Chaetomium thermophilum SEC13 Protein transport protein SEC13

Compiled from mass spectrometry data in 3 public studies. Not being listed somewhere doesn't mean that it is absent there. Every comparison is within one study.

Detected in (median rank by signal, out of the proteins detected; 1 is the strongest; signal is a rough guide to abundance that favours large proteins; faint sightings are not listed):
- mycelium  #710 of 3700 (1 study)
- cultured cells  #920 of 5000 (1 study)

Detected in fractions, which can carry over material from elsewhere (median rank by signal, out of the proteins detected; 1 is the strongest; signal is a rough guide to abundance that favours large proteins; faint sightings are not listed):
- cultured cells, high-molecular-weight SEC fractions  #180 of 3000 (1 study)